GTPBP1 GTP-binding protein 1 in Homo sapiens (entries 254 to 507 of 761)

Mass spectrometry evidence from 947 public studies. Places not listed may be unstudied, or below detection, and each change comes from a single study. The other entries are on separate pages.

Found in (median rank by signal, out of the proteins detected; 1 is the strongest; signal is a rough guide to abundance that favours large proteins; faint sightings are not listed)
- MEL202 R625G-DEG cells; no. 2500 of 7900 (1 study)
- DAOY cells; no. 2200 of 5900 (2 studies, 2100 to 2300)
- liver metastasis; no. 2400 of 7000 (1 study)
- HPB-ALL cells; no. 1600 of 3200 (1 study)
- neural stem cell spheroids; no. 1500 of 2600 (1 study)
- TT cells; no. 2600 of 8100 (1 study)
- PLB-985 cells; no. 2200 of 5900 (1 study)
- cortical neurons; no. 1400 of 2200 (1 study)
- C-28/I2 cells; no. 1800 of 3800 (1 study)
- neuroepithelial stem cells; no. 1700 of 3200 (1 study)
- spleen; no. 1700 of 3200 (1 study)
- hTERT RPE-1 cells; no. 2500 of 7100 (3 studies, 2100 to 3000)
- cultured breast cell line; no. 2400 of 6900 (1 study)
- PL-21 cells; no. 2200 of 5700 (1 study)
- neuroblastoma cells; no. 1500 of 2700 (2 studies, 1100 to 2000)
- adrenal gland; no. 2300 of 6300 (3 studies, 2200 to 3500)
- HUVEC; no. 2400 of 6500 (5 studies, 1500 to 3600)
- A2780 cells; no. 2500 of 7300 (3 studies, 2500 to 2700)
- monocyte-derived mature dendritic cells (Homo sapiens with Human alphaherpesvirus 2); no. 1800 of 3900 (1 study)
- MRC-5 cells; no. 2000 of 4700 (2 studies, 1900 to 2200)
- NCH82 cells; no. 1500 of 2600 (1 study)
- SK-N-BE(2)-C cells; no. 2000 of 4700 (1 study)
- SUM159PT cells; no. 2200 of 5600 (5 studies, 1500 to 3400)
- PEER cells; no. 1700 of 3400 (1 study)
- AC16 cells; no. 2400 of 6500 (2 studies, 2300 to 2500)
- ovarian clear cell carcinoma cells; no. 2300 of 6100 (1 study)
- SD-1 cells; no. 2300 of 5700 (1 study)
- IMR-32 cells; no. 1700 of 3200 (1 study)
- SUP-T1 cells; no. 1700 of 3100 (1 study)
- SK-MEL-239 cells; no. 2100 of 4700 (1 study)
- MEG-01 cells; no. 2600 of 7300 (2 studies, 1900 to 3300)
- MDA-MB-468 cells; no. 2400 of 6200 (4 studies, 1700 to 3100)
- iPSC-derived astrocytes; no. 2500 of 6900 (3 studies, 2200 to 4600)
- aortic smooth muscle cells; no. 2200 of 5300 (1 study)
- blood platelets; no. 1800 of 3700 (2 studies, 1800 to 1900)
- 143B cells; no. 2000 of 4500 (1 study)
- white matter; no. 2200 of 5200 (2 studies, 2000 to 2500)
- OCI-AML3 cells; no. 2000 of 4300 (3 studies, 1400 to 2400)
- ME-1 cells; no. 2300 of 5800 (1 study)
- BT40 cells; no. 2100 of 4600 (1 study)
- OMM2.5 cells; no. 1800 of 3400 (1 study)
- SNU-C5 cells (Homo sapiens with Escherichia coli); no. 3000 of 9100 (1 study)
- Calu-3 cells; no. 2700 of 7400 (2 studies, 2400 to 3000)
- HaCaT cells (Homo sapiens with Human alphaherpesvirus 1); no. 2400 of 5800 (1 study)
- iPSC-derived podocytes; no. 1800 of 3400 (1 study)
- OCI-AML5 cells; no. 2400 of 5900 (1 study)
- SW1463 cells; no. 2900 of 8600 (1 study)
- dermal fibroblasts; no. 2400 of 5800 (6 studies, 1100 to 3800)
- OVCAR-8 cells; no. 2500 of 6300 (2 studies, 2400 to 2500)
- CHME3 cells; no. 1900 of 3800 (1 study)
- P12-ICHIKAWA cells; no. 1800 of 3300 (1 study)
- KM12L4a cells; no. 2300 of 5600 (1 study)
- HT-1080 cells; no. 2500 of 6200 (4 studies, 1900 to 2900)
- HCCLM3 cells; no. 2400 of 5800 (1 study)
- T-ALL cells; no. 2200 of 4800 (2 studies, 1400 to 2900)
- neutrophils; no. 1700 of 3100 (4 studies, 1400 to 2000)
- WPMY-1 cells; no. 1700 of 3100 (1 study)
- MDA-MB-415 cells; no. 2000 of 4000 (1 study)
- tumor pericytes; no. 2400 of 5600 (1 study)
- cartilage chondrocytes; no. 1800 of 3100 (1 study)
- H441 cells; no. 2800 of 7700 (2 studies, 2200 to 3400)
- SEM cells; no. 2800 of 8100 (1 study)
- RC-K8 cells; no. 2800 of 7800 (1 study)
- T cells; no. 2100 of 4400 (5 studies, 1500 to 2500)
- cholangiocytes; no. 2800 of 7500 (1 study)
- DLD-1 cells; no. 2800 of 7800 (4 studies, 1700 to 3900)
- CD8+ T cells; no. 1700 of 2900 (1 study)
- brain; no. 2400 of 5700 (2 studies, 2200 to 2600)
- teratoma; no. 1900 of 3400 (1 study)
- UPMM3 cells; no. 1800 of 3200 (1 study)
- skeletal muscle; no. 2200 of 4700 (3 studies, 1200 to 2600)
- skin organoid epidermis; no. 2700 of 7100 (1 study)
- LS1034 cells; no. 2800 of 7900 (1 study)
- NCI-H1568 cells; no. 2700 of 7200 (1 study)
- peripheral blood leukemia cells; no. 2400 of 5600 (3 studies, 2400 to 2600)
- placenta barrier model; no. 2700 of 7000 (1 study)
- WM-266-4 cells; no. 1600 of 2500 (1 study)
- MV4-11 cells; no. 2600 of 6300 (6 studies, 1500 to 3600)
- bronchial epithelial cells (Homo sapiens with Severe acute respiratory syndrome coronavirus 2); no. 2400 of 5400 (1 study)
- iPSC-derived macrophages; no. 2800 of 7200 (2 studies, 2000 to 3500)
- thymus; no. 1800 of 3100 (1 study)
- skin; no. 2300 of 5000 (4 studies, 1700 to 3100)
- HepAD38 cells; no. 2200 of 4400 (1 study)
- enteroids; no. 2600 of 6300 (1 study)
- Hep3B2.1-7 cells; no. 2600 of 6600 (1 study)
- exocrine pancreas parenchyma; no. 2500 of 5900 (1 study)
- colon organoids; no. 2400 of 5400 (2 studies, 1600 to 3200)
- iPSC-derived endothelial cells; no. 2700 of 6700 (1 study)
- CD3+ T cells; no. 1800 of 3100 (1 study)
- iPSC-derived midbrain dopaminergic neurons; no. 2700 of 6800 (2 studies, 2300 to 3100)
- HMC3 cells; no. 3000 of 8100 (2 studies, 2000 to 3900)
- Huh7 cells (Homo sapiens with Severe acute respiratory syndrome coronavirus 2); no. 2500 of 5900 (2 studies, 2400 to 2600)
- pericytes (Homo sapiens with Human immunodeficiency virus 1 with Severe acute respiratory syndrome coronavirus 2); no. 2700 of 6500 (1 study)
- bronchial epithelial cells (Homo sapiens with Severe acute respiratory syndrome-related coronavirus); no. 2400 of 5400 (1 study)
- thrombus; no. 1600 of 2300 (1 study)
- chronic lymphocytic leukemia cells; no. 2000 of 3800 (3 studies, 1700 to 2500)
- AML cells; no. 2500 of 5800 (4 studies, 1600 to 2700)
- iPSC-derived microglia; no. 2700 of 6700 (2 studies, 2400 to 3100)
- brainstem organoids; no. 1800 of 3000 (1 study)
- mobilized peripheral blood CD34+ cells; no. 3000 of 8300 (1 study)
- Hs 578T cells; no. 2500 of 5600 (2 studies, 2400 to 2600)
- OE19 cells; no. 1900 of 3200 (1 study)
- hippocampus; no. 2300 of 4700 (2 studies, 2100 to 2500)
- RS4;11 cells; no. 2500 of 5800 (1 study)
- pericytes (Homo sapiens with Severe acute respiratory syndrome coronavirus 2); no. 2700 of 6500 (1 study)
- SNU-C5 cells; no. 3000 of 8000 (1 study)
- SU.86.86 cells; no. 3000 of 7900 (1 study)
- SK-MEL-147 cells; no. 3000 of 8000 (1 study)
- exocrine pancreas; no. 2800 of 6700 (1 study)
- VCaP cells; no. 2800 of 7100 (1 study)
- bronchial epithelial cells; no. 2500 of 5500 (1 study)
- imBMEP-A cells; no. 2000 of 3500 (1 study)
- intrahepatic cholangiocarcinoma cell lines; no. 1700 of 2700 (1 study)
- articular chondrocytes; no. 2900 of 7200 (1 study)
- endothelial cells; no. 2200 of 4300 (1 study)
- CD34+ bone marrow cells; no. 2200 of 4100 (1 study)
- olfactory mucosa; no. 2000 of 3300 (1 study)
- LNCaP AI cells; no. 2800 of 6700 (1 study)
- OCI-AML2 cells; no. 2500 of 5200 (2 studies, 2200 to 2800)
- H4 neuroglioma cells; no. 2000 of 3500 (1 study)
- intermediate monocytes; no. 2200 of 4100 (1 study)
- lung; no. 2900 of 7300 (4 studies, 2200 to 3000)
- SK-MEL-2 cells; no. 2800 of 6600 (1 study)
- MOLT-16 cells; no. 2000 of 3400 (1 study)
- peripheral blood leukocytes; no. 2200 of 4100 (1 study)
- SIG-M5 cells; no. 2600 of 5800 (1 study)
- Panc 10.05 cells; no. 2600 of 5500 (1 study)
- CCRF-CEM cells; no. 2100 of 3600 (1 study)
- peripheral blood AML blasts; no. 2600 of 5500 (1 study)
- nasal epithelium ALI culture (Homo sapiens with Severe acute respiratory syndrome coronavirus 2); no. 2300 of 4300 (1 study)
- LOUCY cells; no. 2100 of 3600 (1 study)
- SK-OV-3 cells; no. 2200 of 3900 (2 studies, 1800 to 2600)
- U251 cells; no. 2800 of 6600 (2 studies, 2500 to 3200)
- skin tumor; no. 2800 of 6500 (1 study)
- EOL-1 cells; no. 2700 of 5900 (1 study)
- renal proximal tubular epithelial cells; no. 3000 of 7500 (1 study)
- renal proximal tubular epithelial cells (Homo sapiens with BK polyomavirus); no. 3000 of 7500 (1 study)
- transplanted colon organoids; no. 2400 of 4700 (1 study)
- SNU-423 cells; no. 2800 of 6600 (1 study)
- trophectoderm stem cells; no. 1900 of 3000 (1 study)
- ALL-SIL cells; no. 2000 of 3300 (1 study)
- ovarian tumor; no. 3000 of 7300 (3 studies, 2900 to 4500)
- conventional CD4+ T cells; no. 1900 of 3000 (1 study)
- HaCaT cells; no. 3000 of 7100 (4 studies, 2200 to 3600)
- OE33 cells; no. 2100 of 3700 (1 study)
- HMEC-1 cells; no. 2000 of 3300 (1 study)
- pancreatic neuroendocrine neoplasm; no. 2900 of 7000 (1 study)
- RPMI-8226 cells; no. 2800 of 6200 (2 studies, 2500 to 3000)
- monocytes; no. 2200 of 3900 (1 study)
- pancreatic stroma; no. 2600 of 5300 (1 study)
- breast tumor; no. 2400 of 4700 (4 studies, 2100 to 2800)
- astrocytes; no. 2200 of 4000 (2 studies, 1600 to 2900)
- SH-SY5Y cells; no. 3100 of 7500 (12 studies, middle half 2400 to 3800)
- fibroblasts; no. 3000 of 7000 (4 studies, 2000 to 3500)
- AGS cells; no. 2600 of 5300 (3 studies, 2400 to 3000)
- nasal epithelium ALI culture; no. 2300 of 4300 (1 study)
- NCI-H1975 cells; no. 3200 of 7900 (1 study)
- ileum; no. 2100 of 3500 (1 study)
- HFF-1 cells; no. 3000 of 7200 (2 studies, 2400 to 3600)
- melanoma; no. 3000 of 7300 (3 studies, 2500 to 3600)
- MOLM-13 cells; no. 3100 of 7600 (2 studies, 2600 to 3600)
- HepG2 cells; no. 3000 of 7000 (16 studies, middle half 2600 to 3200)
- AsPC-1 cells; no. 2600 of 5300 (2 studies, 2600 to 2700)
- pancreatic islets; no. 2400 of 4700 (3 studies, 2400 to 3100)
- colorectal tumor; no. 3200 of 8000 (2 studies, 2600 to 3800)
- cerebellum; no. 1900 of 2900 (1 study)
- leukemic stem/progenitor cells; no. 3200 of 7800 (1 study)
- RD cells; no. 3200 of 7700 (2 studies, 3000 to 3300)
- QBI-293 cells; no. 3000 of 7000 (1 study)
- bile duct; no. 2500 of 4600 (1 study)
- epidermis of skin equivalent; no. 2200 of 3700 (1 study)
- retinal pigment epithelium; no. 3000 of 7100 (1 study)
- Burkitt lymphoma tumor; no. 2500 of 4900 (1 study)
- prostate cancer cells; no. 3300 of 8400 (2 studies, 2100 to 4500)
- monocyte-derived macrophages; no. 2800 of 5700 (2 studies, 2700 to 2800)
- blastocyst; no. 2800 of 5800 (1 study)
- LM2 cells; no. 3100 of 7400 (1 study)
- OV81.2 cells; no. 3100 of 7200 (1 study)
- metastatic pancreatic ductal adenocarcinoma tumor; no. 3000 of 7000 (1 study)
- H1299 cells; no. 3100 of 7300 (3 studies, 2500 to 3300)
- entorhinal cortex; no. 2500 of 4800 (1 study)
- A431 cells; no. 3300 of 7900 (3 studies, 2600 to 4700)
- Caki-2 cells; no. 2100 of 3300 (1 study)
- glioblastoma cells; no. 3000 of 6800 (4 studies, 1900 to 4300)
- Huh7 cells; no. 3200 of 7500 (8 studies, middle half 2600 to 3800)
- HCT116 cells; no. 2900 of 6100 (22 studies, middle half 2500 to 3100)
- limbal epithelial stem cells; no. 2400 of 4100 (1 study)
- keratinocytes; no. 2400 of 4200 (4 studies, 2000 to 2900)
- colon goblet cells; no. 3000 of 6800 (1 study)
- ABC-1 cells; no. 2100 of 3300 (1 study)
- N/TERT keratinocytes; no. 2500 of 4700 (1 study)
- LS174T cells; no. 2500 of 4700 (2 studies, 2400 to 2600)
- UPMM2 cells; no. 2000 of 3000 (1 study)
- A1847 cells; no. 2400 of 4400 (1 study)
- RPE1 cells; no. 2600 of 5100 (2 studies, 2600 to 2700)
- perirhinal cortex; no. 2600 of 4900 (1 study)
- PC-3 cells; no. 3000 of 6600 (8 studies, middle half 2700 to 3400)
- NCI-H660 cells; no. 3600 of 9500 (1 study)
- MDA-MB-231 cells; no. 2800 of 5600 (25 studies, middle half 2300 to 3300)
- dentate gyrus; no. 2600 of 4900 (1 study)
- brain microvascular endothelial cells; no. 2700 of 5100 (4 studies, 1900 to 3000)
- H4 cells; no. 2700 of 5100 (1 study)
- dermal lymphatic endothelial cells; no. 2500 of 4600 (1 study)
- DKFZ-BT66 cells; no. 2800 of 5700 (1 study)
- Huh7 xenograft tumor (Homo sapiens with Mus musculus); no. 2500 of 4400 (1 study)
- RH36 cells; no. 2400 of 4300 (1 study)
- NCI-H1650 cells; no. 2200 of 3300 (1 study)
- oral squamous cell carcinoma; no. 2500 of 4600 (1 study)
- MelJuSo cells; no. 3100 of 6700 (1 study)
- skull bone marrow; no. 2500 of 4300 (1 study)
- WM239A cells; no. 3200 of 7200 (1 study)
- granulosa cells; no. 2600 of 4600 (3 studies, 2200 to 3300)
- UM-UC-3 cells; no. 2400 of 4100 (2 studies, 2100 to 2800)
- colon mucosa; no. 2500 of 4600 (2 studies, 2300 to 2800)
- pancreatic tumor; no. 3400 of 8200 (2 studies, 3400 to 3500)
- SW480 cells; no. 3200 of 6900 (7 studies, 1000 to 4200)
- dermal microvascular endothelial cells; no. 3100 of 6700 (2 studies, 2900 to 3300)
- Capan-2 cells; no. 2700 of 4900 (1 study)
- Mono-Mac-6 cells; no. 2900 of 6000 (1 study)
- BxPC-3 cells; no. 2200 of 3400 (2 studies)
- heart; no. 2300 of 3500 (2 studies, 1700 to 2800)
- KM12C cells; no. 3100 of 6800 (1 study)
- HCC1937 cells; no. 2400 of 4100 (1 study)
- ARPE-19 cells; no. 3100 of 6600 (2 studies, 3000 to 3200)
- A431/CCKBR cells; no. 2300 of 3500 (1 study)
- liver spheroids; no. 3000 of 5900 (1 study)
- MIA PaCa-2 cells; no. 3000 of 6100 (8 studies, middle half 2800 to 3200)
- AMO-1 cells; no. 2800 of 5300 (1 study)
- SCaBER cells; no. 2800 of 5400 (1 study)
- low-density neutrophils; no. 2200 of 3200 (1 study)
- heart left ventricle; no. 3200 of 6800 (2 studies, 2700 to 3700)
- GP2d cells; no. 3100 of 6200 (1 study)
- jejunal enteroids; no. 3200 of 6700 (1 study)
- MCF7-TR cells; no. 2200 of 3100 (1 study)
- CD4+ CAR-T cells; no. 2800 of 5100 (1 study)
- low-grade serous ovarian carcinoma cell lines; no. 2900 of 5500 (1 study)
- MCF10A cells; no. 3300 of 7200 (5 studies, 1900 to 4100)
- PANC-1 cells; no. 3500 of 7800 (3 studies, 3500 to 4700)
- kidney cortex; no. 3100 of 6200 (1 study)
- bladder cancer cell lines; no. 2700 of 4900 (1 study)
- SCC61 cells; no. 2300 of 3300 (1 study)
- right atrium; no. 2900 of 5200 (2 studies, 2600 to 3200)
- iPSC-derived myoblasts; no. 3000 of 5700 (1 study)
- BLM cells; no. 3500 of 7700 (1 study)
- umbilical vein endothelial cells; no. 3000 of 5900 (3 studies, 1300 to 3700)
- iPSC-derived retinal pigment epithelium; no. 3500 of 7600 (1 study)
- brainstem; no. 2500 of 4000 (1 study)
- U2OS cells; no. 3200 of 6500 (14 studies, middle half 2400 to 4000)
- LGG275 astrocytoma cells; no. 2900 of 5300 (1 study)
- astrocytes (Homo sapiens with Severe acute respiratory syndrome coronavirus 2); no. 3000 of 5600 (1 study)
- LM3 cells; no. 2900 of 5300 (1 study)
- occipital cortex; no. 2500 of 3800 (1 study)
- frontal cortex; no. 2900 of 5100 (2 studies, 2300 to 3500)
- microglia; no. 3400 of 7200 (1 study)